== PSMG4, Proteasome assembly chaperone 4, Homo sapiens ==

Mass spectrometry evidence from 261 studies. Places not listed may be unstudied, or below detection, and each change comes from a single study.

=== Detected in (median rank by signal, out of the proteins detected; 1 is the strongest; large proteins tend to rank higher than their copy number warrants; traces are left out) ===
- colon cancer cells  #410 of 6100 (1 study)
- NLF cells  #650 of 3600 (1 study)
- OV81.2 cells  #1000 of 7200 (1 study)
- 2-cell embryo  #1800 of 6100 (1 study)
- SK-N-BE(2)-C cells  #1600 of 4700 (1 study)
- HEK293T cells (Homo sapiens with Severe acute respiratory syndrome coronavirus 2)  #1700 of 5200 (1 study)
- 1321N1 cells  #2500 of 11000 (1 study)
- NBL-S cells  #1500 of 3900 (1 study)
- umbilical vein endothelial cells  #2100 of 6500 (1 study)
- melanoma cells  #2300 of 7400 (1 study)
- MEG-01 cells  #2300 of 7400 (1 study)
- coronary artery endothelial cells  #1900 of 4800 (1 study)
- gingival fibroblasts (Homo sapiens with Human alphaherpesvirus 1)  #2000 of 5200 (1 study)
- BxPC-3 cells  #1700 of 3400 (2 studies)
- germinal vesicle oocytes  #2300 of 6000 (1 study)
- skin organoid epidermis  #2600 of 7100 (1 study)
- ChiPS4 cells  #1900 of 3900 (1 study)
- HEK293T cells  #2400 of 6300 (19 studies, middle half 2100 to 3800)
- blastocyst  #2400 of 5800 (1 study)
- H1299 cells  #2700 of 7300 (3 studies, 2700 to 3000)
- MDA-MB-468 cells  #2700 of 6700 (3 studies, 1400 to 3700)
- SW1463 cells  #3100 of 8600 (1 study)
- GP2d cells  #2800 of 6700 (1 study)
- jejunal enteroids  #2800 of 6700 (1 study)
- MIA PaCa-2 cells  #2700 of 6100 (5 studies, 2600 to 4700)
- OE33 cells  #2400 of 4600 (2 studies, 1200 to 3600)
- QH cells  #2100 of 3500 (1 study)
- jejunal enterocytes  #2800 of 6200 (1 study)
- H4 neuroglioma cells  #2100 of 3500 (1 study)
- dermal fibroblasts  #3100 of 7100 (2 studies, 2900 to 3200)
- T-REx-293 cells  #2600 of 5200 (1 study)
- QBI-293 cells  #3200 of 7000 (1 study)
- imBMEP-A cells  #2200 of 3500 (1 study)
- sperm  #2700 of 5000 (3 studies, 1100 to 2800)
- iPSC-derived midbrain progenitor cells  #3100 of 6700 (1 study)
- H460 cells  #3100 of 6500 (1 study)
- Huh7 xenograft tumor (Homo sapiens with Mus musculus)  #2600 of 4400 (1 study)
- SUM159PT cells  #2900 of 5500 (1 study)
- skeletal muscle myotubes  #2200 of 3300 (1 study)
- prostate cancer organoids  #3300 of 7100 (1 study)
- K562 cells  #3300 of 6900 (15 studies, middle half 2700 to 3700)
- U251 cells  #3000 of 5700 (2 studies, 2400 to 3500)
- LUHMES cells  #2700 of 4700 (2 studies, 1600 to 3800)
- A2780 cells  #3400 of 7600 (2 studies, 2700 to 4200)
- A549-ACE2 cells (Homo sapiens with Severe acute respiratory syndrome coronavirus 2)  #2800 of 5200 (1 study)
- A431/CCKBR cells  #2300 of 3500 (1 study)
- EBC-1 cells  #3300 of 7100 (1 study)
- jejunal mucosa  #3200 of 6400 (1 study)
- A375 cells  #3200 of 6200 (5 studies, 2500 to 5100)
- SW620 cells  #2800 of 4900 (2 studies, 1100 to 4500)
- Flp-In 293 cells  #3500 of 7700 (1 study)
- HMEC-1 cells  #2300 of 3300 (1 study)
- U2OS cells  #3100 of 5700 (4 studies, 2700 to 6000)
- RKO cells  #3300 of 6700 (2 studies, 2000 to 4700)
- embryonic stem cells  #3700 of 8100 (2 studies, 1400 to 6000)
- OVCAR-8 cells  #3300 of 6300 (2 studies, 2400 to 4100)
- Merkel cell carcinoma xenograft tumor (Homo sapiens with Mus musculus)  #4200 of 11000 (1 study)
- HMC3 cells  #3700 of 8200 (1 study)
- endometrium  #2600 of 4000 (1 study)
- OV231 cells  #3500 of 7200 (1 study)
- SK-N-SH cells (Homo sapiens with Severe acute respiratory syndrome coronavirus 2)  #2800 of 4600 (1 study)
- naive pluripotent stem cells  #2700 of 4300 (1 study)
- endothelial cells  #2700 of 4300 (1 study)
- mesenchymal stem cells  #3300 of 6300 (1 study)
- HPNE cells  #2900 of 4900 (1 study)
- dental pulp stem cells  #2800 of 4400 (1 study)
- NCI-H2030 cells  #3400 of 6500 (2 studies)
- MM.1S cells  #3500 of 6900 (4 studies, 3200 to 5700)
- COR-L24 cells  #3900 of 8500 (1 study)
- A549-ACE2 cells  #3100 of 5100 (1 study)
- keratinocytes  #2700 of 4000 (1 study)
- HMy2.C1R cells  #3700 of 7700 (1 study)
- LNCaP cells  #3500 of 6700 (3 studies, 2500 to 4200)
- patient-derived glioblastoma cells  #2700 of 4100 (1 study)
- MKL-1 cells (Homo sapiens with Merkel cell polyomavirus)  #2700 of 3900 (1 study)
- Calu-3 cells (Homo sapiens with Severe acute respiratory syndrome coronavirus 2)  #2700 of 4000 (1 study)
- SW480 cells  #4000 of 8800 (2 studies, 3700 to 4400)
- colorectal cancer organoids  #3400 of 6300 (2 studies, 2800 to 4100)
- GAMG cells  #3600 of 7000 (2 studies, 2700 to 4600)
- A431 cells  #3400 of 6200 (2 studies, 2200 to 4700)
- LP-1 cells  #4000 of 8100 (1 study)
- Ramos cells  #3300 of 5700 (2 studies, 2900 to 3800)
- NCI-H1568 cells  #3800 of 7200 (1 study)
- GSC456 glioblastoma stem cells  #3800 of 7000 (1 study)
- NCI-H660 cells  #4400 of 9500 (1 study)
- Jurkat cells  #3800 of 7100 (8 studies, middle half 3300 to 4200)
- SaOS-2 cells  #3800 of 7000 (1 study)
- A549 cells  #3900 of 7400 (6 studies, 2400 to 5700)
- IMR-90 cells  #4000 of 7500 (1 study)
- OPM-2 cells  #4100 of 8100 (1 study)
- A549 cells (Homo sapiens with Human adenovirus C serotype 5)  #3500 of 5600 (1 study)
- induced pluripotent stem cells  #4100 of 7800 (7 studies, 2200 to 5000)
- AML cells  #3800 of 6600 (1 study)
- DLD-1 cells  #4500 of 9300 (2 studies, 3800 to 5200)
- HepG2 cells  #4200 of 8000 (6 studies, 2100 to 5200)
- organotypic epidermis  #3800 of 6700 (1 study)
- AMO-1 cells  #3400 of 5300 (1 study)
- MCF7 cells  #4000 of 7200 (7 studies, 2700 to 5900)
- NT2-D1 cells  #3300 of 4800 (1 study)
- articular chondrocytes  #4000 of 7200 (1 study)
- NCI-H1975 cells  #4200 of 7900 (1 study)
- NCI-H23 cells  #3700 of 6100 (2 studies, 2200 to 5200)
- SK-MEL-28 cells  #5000 of 11000 (1 study)
- BE(2)-C cells  #3500 of 5400 (2 studies, 2400 to 4600)
- colorectal tumor  #4800 of 10000 (1 study)
- TEX cells  #3900 of 6800 (1 study)
- Panc-1 cells  #4200 of 7800 (3 studies, 3700 to 5800)
- HCT116 cells  #4000 of 7000 (8 studies, middle half 3000 to 4400)
- OECM-1 cells  #3900 of 6700 (1 study)
- HUVEC  #4200 of 7500 (2 studies, 3600 to 4700)
- SH-SY5Y cells  #4100 of 7100 (7 studies, 1400 to 4900)
- SNU-C5 cells  #4300 of 8000 (1 study)
- HPAF-II cells  #3400 of 4900 (1 study)
- JeKo-1 cells  #3600 of 5500 (1 study)
- 22Rv1 cells  #3500 of 5200 (1 study)
- HT-29 cells  #4500 of 8300 (4 studies, 3800 to 5000)
- BT-474 cells  #4400 of 8000 (2 studies, 4200 to 4600)
- HT-1080 cells  #4100 of 6900 (2 studies, 2800 to 5500)
- RCC4 cells  #4000 of 6300 (1 study)
- SNU-C5 cells (Homo sapiens with Escherichia coli)  #4800 of 9100 (1 study)
- MelJuSo cells  #4100 of 6700 (1 study)
- HEK293 cells  #4300 of 7200 (16 studies, middle half 3200 to 4600)
- LS180 cells  #5300 of 11000 (1 study)
- pluripotent stem cells  #3800 of 5600 (1 study)
- BJ-5ta cells  #4100 of 6400 (1 study)
- KYSE-270 cells  #4600 of 8300 (1 study)
- PC-3 cells  #4500 of 7600 (3 studies, 2200 to 5200)
- cultured breast cell line  #4300 of 6900 (1 study)
- HAP1 cells  #4500 of 7600 (5 studies, 4100 to 5400)
- HEK293 Flp-In cells  #4800 of 8400 (1 study)
- exocrine pancreas  #4300 of 6700 (1 study)
- cultured cancer cells  #4800 of 8300 (1 study)
- patient-derived tumoroids  #4200 of 6600 (1 study)
- SK-MEL-147 cells  #4700 of 8000 (1 study)
- iPSC-derived neurons  #4500 of 7400 (2 studies, 3300 to 5700)
- HaCaT cells  #5000 of 9000 (2 studies, 4700 to 5300)
- brain endothelial cells  #4900 of 8500 (1 study)
- pancreatic islets  #4400 of 6900 (1 study)
- U1 cells (Homo sapiens with Human immunodeficiency virus 1)  #4300 of 6400 (1 study)
- aortic endothelial cells  #5000 of 8600 (1 study)
- cervical squamous cell carcinoma cells  #4300 of 6300 (1 study)
- MFM223 and MDA-MB-231 cells  #4500 of 6900 (1 study)
- lentoid bodies  #5000 of 8700 (1 study)
- blood outgrowth endothelial cells  #4900 of 8300 (1 study)
- gastric cancer cell lines  #4700 of 7500 (1 study)
- foreskin fibroblasts  #5200 of 9000 (1 study)
- cancer cell lines  #4500 of 6600 (1 study)
- Huh7 cells  #5000 of 8200 (5 studies, 4300 to 5700)
- endothelial colony forming cells  #5000 of 8300 (1 study)
- liver endothelial cells  #5100 of 8400 (1 study)
- MEL202 R625G-DEG cells  #4900 of 7900 (1 study)
- U937 cells  #4400 of 6400 (1 study)
- A549 cells (Homo sapiens with Simian adenovirus Y25 with Severe acute respiratory syndrome coronavirus 2)  #4400 of 6400 (1 study)
- MDA-MB-231 cells  #5200 of 8500 (6 studies, 2900 to 6100)
- kidney endothelial cells  #5200 of 8500 (1 study)
- SK-MEL-2 cells  #5100 of 8000 (1 study)
- MD55A3 cells  #5000 of 7700 (1 study)
- MCF10A cells  #5300 of 8400 (2 studies, 4600 to 6000)
- OVCAR-3 cells  #5400 of 8700 (2 studies, 5100 to 5800)
- U-87 MG cells  #5100 of 7400 (1 study)
- trophectoderm-like cells  #5500 of 8600 (1 study)
- lung endothelial cells  #5500 of 8500 (1 study)
- iPSC-derived macrophages  #5700 of 9100 (1 study)
- cardiac endothelial cells  #5500 of 8400 (1 study)
- BLM cells  #5300 of 7700 (1 study)
- prostate cancer cells  #6100 of 9600 (1 study)
- JJN-3 cells  #5800 of 8400 (1 study)
- lymphoma cell lines  #6000 of 9100 (1 study)
- glioblastoma cells  #6000 of 8700 (2 studies, 5000 to 7100)
- embryoid bodies  #6400 of 9500 (1 study)
- PSN1 cells  #6200 of 8900 (1 study)

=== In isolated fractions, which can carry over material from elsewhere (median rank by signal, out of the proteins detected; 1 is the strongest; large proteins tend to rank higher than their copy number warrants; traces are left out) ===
- SW480 cells, culture medium  #1200 of 5100 (1 study)

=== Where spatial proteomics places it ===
- cytosol  NCI-H2009 cells, SGBS adipocytes, SGBS preadipocytes, CFBE41o- cells
- cytosol, including cytoskeleton  HCC827 cells, MCF7 cells, NCI-H322 cells, U251 cells

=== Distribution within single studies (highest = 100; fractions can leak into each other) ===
- BT-549 cells 100, HCC1187 cells 85, HCC1954 cells 82, HCC70 cells 74, down to SK-BR-3 cells 54
- MDA-MB-157 cells 100, T47D cells 89, CAL-51 cells 71, HCC38 cells 70, down to HCC1143 cells 38
- MDA-MB-468 cells 100, BT-549 cells 76, HCC1937 cells 69, MDA-MB-231 cells 64, down to MDA-MB-453 cells 38
- COR-L24 cells 100, KYSE-270 cells 68, TT cells 28
- HLF cells 100, PLC/PRF/5 cells 90, HLE cells 89, PH5CH hepatocytes 65, down to Huh7 cells 23
- NCI-H2030 cells 100, K562 cells 90, NCI-H1975 cells 62, Jurkat cells 58, down to LPS141 cells 17
- HLF cells 100, PLC/PRF/5 cells 90, HLE cells 89, PH5CH cells 65, down to Huh7 cells 23
- NLF cells 100, SH-SY5Y cells 56, NBL-S cells 48

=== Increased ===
- 22Rv1 prostate cancer cells vs benign RWPE-1 cells, both in MEM [human 22Rv1 prostate cancer cells vs human RWPE-1 benign prostate epithelial cells]: 2.5x (n=3)
- EBV infection (4 days) vs uninfected [primary B cells isolated from human peripheral blood and cultured]: 1.8x (n=3)
- EBV infection (7 days) vs uninfected [primary B cells isolated from human peripheral blood and cultured]: 1.6x (n=3)
- alpha variant SARS-CoV-2 (7 days) vs not infected [human Calu-3 lung adenocarcinoma cells]: 1.5x (n=3)
- rosiglitazone vs solvent control [adipocytes differentiated in culture from stromal vascular fraction cells of human subcutaneous adipose tissue]: 1.8x (n=7)
- DMAC1 knockout vs wild type [human HEK293T cells]: 1.6x (n=3)
- iPSC 201B7 vs parental dermal fibroblasts [human induced pluripotent stem cells 201B7 vs human dermal fibroblasts HDF1388 in culture]: 1.5x (n=3)
- differentiation day 4 (96 h) vs proliferating myoblasts (day -1) [immortalized human KM155C25 skeletal muscle satellite cells]: 1.3x (n=3)
- long-term estrogen-deprived (LTED) vs parental, both serum-starved and unstimulated [human MCF7 breast cancer cells]: 1.8x (n=3)
- cisplatin-resistant vs cisplatin-sensitive [human MDA-MB-231 triple-negative breast cancer cells]: quantified only in cisplatin resistant (n=3)
- day 59 duct-like organoids vs day 13 pancreatic progenitors [pancreatic cells differentiated in vitro from human embryonic stem cell line HUES8]: 1.4x (n=3)
- 5 uM brequinar (7 days) vs DMSO [human PaTu-8902 pancreatic cancer cells]: 1.8x (n=3)
- MVA infection (12 h) vs mock-infected (12 h) [PMA-differentiated human THP-1 macrophages]: 2.2x (n=2)
- MVA infection with cytosine arabinoside (12 h) vs mock-infected (12 h) [PMA-differentiated human THP-1 macrophages]: 2.1x (n=2)

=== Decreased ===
- cortical organoids (IDMA medium) vs undifferentiated iPSCs [10-week cortical organoids differentiated from human induced pluripotent stem cells vs human induced pluripotent stem cells (UCLiOO017-A-1 line)]: quantified only in iPSC (n=3)
- HSV-1 infection 36 h vs 0 h [human gingival fibroblasts cultured in vitro]: 3.7x (n=3)
- HSV-1 infection 48 h vs 0 h [human gingival fibroblasts cultured in vitro]: 4.6x (n=3)
- HSV-1 infection 72 h vs 0 h [human gingival fibroblasts cultured in vitro]: 4.5x (n=3)
- MG132 (from 2 h after infection) vs no MG132, in vaccinia virus infection at 12 h [human HFFF-TERT fibroblasts]: 1.3x (n=3)
- narciclasine (24 h) vs DMSO [human HMC3 microglial cells]: 1.6x (n=3)
- induced hepatocytes vs iPSCs, both control [induced hepatocytes differentiated from human iPSCs in culture vs human induced pluripotent stem cells]: 1.7x (n=5)
- Ngn2-induced neurons (18 days) vs hiPSCs [human hiPSC-derived Ngn2-induced neurons vs human hiPSCs]: 8.7x (n=2)
- day 1 vs day 0 of neuronal differentiation [H9 human embryonic stem cells differentiating into induced neurons by NGN2 induction]: 1.4x (n=2)
- day 2 vs day 0 of neuronal differentiation [H9 human embryonic stem cells differentiating into induced neurons by NGN2 induction]: 1.6x (n=2)
- day 4 vs day 0 of neuronal differentiation [H9 human embryonic stem cells differentiating into induced neurons by NGN2 induction]: 1.9x (n=2)
- day 6 vs day 0 of neuronal differentiation [H9 human embryonic stem cells differentiating into induced neurons by NGN2 induction]: 2.6x (n=2); this study has 3 more such comparisons
- day 7 of neuronal induction vs undifferentiated iPSCs [human iPSC-derived cells carrying doxycycline-inducible NGN2, cultured feeder-free]: 2.1x (n=3)
- day 14 of neuronal induction vs undifferentiated iPSCs [human iPSC-derived cells carrying doxycycline-inducible NGN2, cultured feeder-free]: 3.2x (n=3)
- day 60 vs day 5 of maturation, wild type [human iPSC-derived cardiomyocytes]: quantified only in WT day 5 (n=3)
- day 4 of differentiation vs day 0 iPSCs [human Ff-I01 iPSCs differentiated into hepatocyte-like cells in 2D culture]: 2.2x (n=2)
- day 7 of differentiation vs day 0 iPSCs [human Ff-I01 iPSCs differentiated into hepatocyte-like cells in 2D culture]: 4x (n=3)
- day 9 of differentiation vs day 0 iPSCs [human Ff-I01 iPSCs differentiated into hepatocyte-like cells in 2D culture]: 3.1x (n=3)
- day 11 of differentiation vs day 0 iPSCs [human Ff-I01 iPSCs differentiated into hepatocyte-like cells in 2D culture]: 4.1x (n=3); this study has 3 more such comparisons
- apical-out suspension culture vs Matrigel culture, both in differentiation medium for 6 days [human jejunal enteroids derived from adult stem cells]: 2x (n=4)
- PMA vs untreated, in SNORD91A-inactivated cells [human K562 cells with SNORD91A gene inactivated]: 1.5x (n=4)
- co-culture with neural progenitor cells vs spheroids alone [human MCF-7 breast cancer cells FACS-sorted from 3D spheroids]: 1.7x (n=4)
- palbociclib (7 days) vs DMSO [serum-free culture medium of human MDA-MB-231 breast cancer cells]: 1.3x (n=3)
- WEHI-092 (10 µM, 24 h) vs DMSO [human MiaPaCa-2 pancreatic cancer cells]: 1.6x (n=5)
- TA shRNA knockdown vs wild type (10 days) [human MKL-1 Merkel cell carcinoma cells]: 2x (n=3)
- day 18 vs day 0 of neuronal induction, 2D culture [human ReNcell neural stem cells differentiated into neurons]: 1.8x (n=2)
- day 18 vs day 0 of neuronal induction, 3D culture [human ReNcell neural stem cells differentiated into neurons]: 1.9x (n=2)
- differentiated vs undifferentiated, wild type [human SH-SY5Y neuroblastoma cells]: 1.6x (n=3)
- prostratin vs untreated [human U1 promonocytic cells latently infected with HIV-1]: 1.4x (n=3)
- temozolomide for 6 days vs untreated [human U251 glioblastoma cells under continuous temozolomide treatment]: 1.7x (n=5)
- TA shRNA knockdown vs no knockdown, both with doxycycline for 9 days [human WaGa Merkel cell carcinoma cells]: 2x (n=3)

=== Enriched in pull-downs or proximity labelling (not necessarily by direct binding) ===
- PSMA4-miniTurbo pull-down vs miniTurbo-only control pull-down, both untreated [streptavidin pull-downs of biotinylated proteins from human HEK293 (Flp-In T-REx) cells expressing PSMA4-miniTurbo vs streptavidin pull-downs of biotinylated proteins from human HEK293 (Flp-In T-REx) cells expressing miniTurbo alone]: 12x (n=4)

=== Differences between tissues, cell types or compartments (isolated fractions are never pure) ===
- nucleus vs cytosol, resting cells [Homo sapiens CD4+ T cells]: 3.9x lower (n=3)
- membrane/organelle fraction vs cytosol, resting cells [Homo sapiens CD4+ T cells]: 2.3x lower (n=3)
- HT-29 cells vs iPSCs [Homo sapiens]: 1.7x higher (n=3)